# Prrx1 – Paired mesoderm homeobox protein 1 in Mus musculus [P63013]

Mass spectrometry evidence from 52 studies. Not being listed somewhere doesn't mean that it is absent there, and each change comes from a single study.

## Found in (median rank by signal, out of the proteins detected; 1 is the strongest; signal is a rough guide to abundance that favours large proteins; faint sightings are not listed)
NIH-3T3 cells: #1600 of 5700 (5 studies, 1300 to 4500)
sciatic nerve: #2200 of 6700 (2 studies, 1500 to 2900)
muscle stem cells: #2300 of 5900 (2 studies, 950 to 3700)
3T3-L1 adipocytes: #1700 of 3000 (1 study)
C2C12 cells: #2600 of 6100 (2 studies, 2500 to 2700)
embryonic fibroblasts: #2600 of 6000 (16 studies, middle half 1800 to 3700)
tenocytes: #2700 of 6200 (1 study)
tendon: #2100 of 3600 (1 study)
CLU177 cells: #2300 of 4100 (1 study)
head: #3000 of 5800 (1 study)
paw skin: #3300 of 6900 (2 studies, 2600 to 4000)
retina: #3100 of 5800 (1 study)
spinal cord stem cell cultures: #3600 of 7700 (1 study)
forepaw: #2400 of 3500 (1 study)
subcutaneous white adipose tissue: #3600 of 7100 (2 studies, 3300 to 4000)
calvarial osteoblasts: #3100 of 4800 (1 study)
fibroblasts: #3500 of 6400 (2 studies, 3100 to 3900)
ML-1 cells: #4600 of 7000 (1 study)
visceral adipose tissue: #5300 of 8700 (1 study)
CD8+ T cells: #5000 of 7700 (1 study)
subcutaneous adipose tissue: #5400 of 8700 (1 study)
embryo head: #5100 of 7400 (1 study)

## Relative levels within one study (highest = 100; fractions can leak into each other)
paw skin 100, sciatic nerve 88
fractions of neural stem cells: nucleus 100, whole 60, cytosol 25

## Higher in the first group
trametinib plus nintedanib (7 days) vs untreated, in secreted proteins in concentrated culture supernatant of mouse 9091 pancreatic cancer cells: quantified only in 9091 day 7 (n=3)
Erk1 R84H vs wild-type Erk1, day 3, in NIH3T3 mouse fibroblast stable clones expressing human Erk1: 1.6-fold (n=3)

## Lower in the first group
CYLD-deficient vs wild-type, day 3 of reprogramming, in mouse embryonic fibroblasts and early iPSC colonies during reprogramming with Yamanaka factors: 1.7-fold (n=3)
CYLD-deficient vs wild-type, day 4 of reprogramming, in mouse embryonic fibroblasts and early iPSC colonies during reprogramming with Yamanaka factors: 2.5-fold (n=3)
day 3 vs day 0 of reprogramming, wild-type, in mouse embryonic fibroblasts and early iPSC colonies during reprogramming with Yamanaka factors: 1.7-fold (n=3)
day 3 vs day 0 of reprogramming, CYLD-deficient, in mouse embryonic fibroblasts and early iPSC colonies during reprogramming with Yamanaka factors: 2.4-fold (n=3)
200 nM halofuginone (5 h) vs untreated, in eIF2α S/S cells, in mouse embryonic fibroblasts with wild-type eIF2α (S/S): 1.3-fold (n=2)

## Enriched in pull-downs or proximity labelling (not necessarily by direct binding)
EdU pulse vs DMSO control, harvested immediately, in streptavidin pull-downs of EdU-labelled DNA-bound proteins from murine polyomavirus-infected C57 mouse embryonic fibroblasts: 3.5-fold (n=5)
MCM2-TurboID pull-down vs control, in streptavidin pull-downs of biotinylated proteins from S-phase synchronized mouse NIH3T3 cells: quantified only in MCM2 (n=2)
POLE3-TurboID pull-down vs control, in streptavidin pull-downs of biotinylated proteins from S-phase synchronized mouse NIH3T3 cells: quantified only in POLE3 (n=2)
POLE4-TurboID pull-down vs control, in streptavidin pull-downs of biotinylated proteins from S-phase synchronized mouse NIH3T3 cells: quantified only in POLE4 (n=2)

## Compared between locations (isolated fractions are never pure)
nucleus vs whole cell input, in mouse neural stem cells: 1.7-fold higher (n=4)
nucleus vs cytosol, in mouse neural stem cells: 3.9-fold higher (n=4)

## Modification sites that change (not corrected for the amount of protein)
S21 phosphorylation (P63013): BCNU and auranofin (2 h) vs untreated, both without insulin, in 3T3-L1 adipocytes differentiated in culture from fibroblasts: 2.8-fold lower (n=4)
S21 phosphorylation (P63013): insulin stimulation vs no insulin, both untreated, in 3T3-L1 adipocytes differentiated in culture from fibroblasts: 1.7-fold lower (n=4)
S21 phosphorylation (P63013): chronic insulin vs untreated, both insulin-stimulated, in mouse 3T3-L1 adipocytes differentiated in culture: 2.5-fold higher (n=4)
S21 phosphorylation (P63013): dexamethasone vs untreated, both insulin-stimulated, in mouse 3T3-L1 adipocytes differentiated in culture: 1.7-fold lower (n=4)
S21 phosphorylation (P63013): TNF vs untreated, both insulin-stimulated, in mouse 3T3-L1 adipocytes differentiated in culture: 2.3-fold higher (n=4)
S21 phosphorylation (P63013): chronic insulin vs untreated, both unstimulated, in mouse 3T3-L1 adipocytes differentiated in culture: 1.8-fold higher (n=4); this study has 2 more such comparisons
S21 phosphorylation (P63013): day 3 vs day 1 after plating, wild-type Erk1, in mouse NIH3T3 cell clones stably expressing human Erk1: 2.4-fold lower (n=3)
S21 phosphorylation (P63013): day 3 vs day 1 after plating, Erk1 R84S, in mouse NIH3T3 cell clones stably expressing human Erk1: 2.9-fold lower (n=3)
S72 phosphorylation (P63013): chronic insulin vs untreated, both insulin-stimulated, in mouse 3T3-L1 adipocytes differentiated in culture: 3.5-fold higher (n=4)
S72 phosphorylation (P63013): BVD-523 vs no inhibitor, Erk1 R84S, day 3, in mouse NIH3T3 cell clones stably expressing human Erk1: 2.1-fold higher (n=3)
S74 phosphorylation (P63013): BVD-523 vs no inhibitor, Erk1 R84S, day 3, in mouse NIH3T3 cell clones stably expressing human Erk1: 2.1-fold higher (n=3)
S74 and/or T76 phosphorylation (P63013): 450 mOsm/l medium vs 350 mOsm/l control, both at 37 °C, in quiescent primary lung fibroblasts from mice, grown to confluence in culture: 1.6-fold higher (n=2)
T71 phosphorylation (P63013): chronic insulin vs untreated, both insulin-stimulated, in mouse 3T3-L1 adipocytes differentiated in culture: 3.1-fold higher (n=4)